== Activating signal cointegrator 1 complex subunit 1 (Ascc1), Rattus norvegicus [G3V619] ==

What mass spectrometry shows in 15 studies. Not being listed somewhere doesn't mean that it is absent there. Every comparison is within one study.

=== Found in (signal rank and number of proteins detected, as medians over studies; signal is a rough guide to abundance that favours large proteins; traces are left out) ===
* INS-1E cells  no. 3500 of 10000 (1 study)
* heart primordium  no. 3100 of 7200 (1 study)
* prostate  no. 2300 of 3900 (1 study)
* frontal cortex  no. 3100 of 6700 (1 study)
* neurointermediate lobe of pituitary  no. 3400 of 7800 (1 study)
* cultured neuronal cells  no. 3200 of 6300 (1 study)
* NR8383 cells  no. 3200 of 6000 (1 study)
* primitive heart tube  no. 3500 of 7100 (1 study)
* liver  no. 3300 of 5300 (2 studies, 1800 to 4700)
* heart  no. 3800 of 6700 (1 study)
* spinal cord  no. 3900 of 6900 (2 studies, 3600 to 4100)
* INS-1 cells  no. 3300 of 5000 (1 study)
* glomerulus  no. 4000 of 6200 (1 study)
* left atrium  no. 3900 of 5600 (1 study)
* right atrium  no. 4000 of 5700 (1 study)

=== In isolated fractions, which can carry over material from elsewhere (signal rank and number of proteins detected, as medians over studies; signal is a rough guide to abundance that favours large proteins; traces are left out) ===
* INS-1E cells, membranes  no. 2700 of 9300 (1 study)